== ZMO0865 Replicative DNA helicase in Zymomonas mobilis ==

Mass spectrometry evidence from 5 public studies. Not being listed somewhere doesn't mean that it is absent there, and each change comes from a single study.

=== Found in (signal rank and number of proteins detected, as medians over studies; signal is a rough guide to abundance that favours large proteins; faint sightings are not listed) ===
• cultured cells; no. 720 of 1500 (5 studies, 590 to 750)

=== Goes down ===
• cellobiose-adapted growth vs glucose growth — cell pellets of Zymomonas mobilis ZM4 expressing Caulobacter crescentus glycosyl hydrolase GH3 — 2.1x (n=3)
• 0.15 M isobutanol vs untreated minimal medium — Zymomonas mobilis ZM4 cultures grown anaerobically — 1.6x (n=4)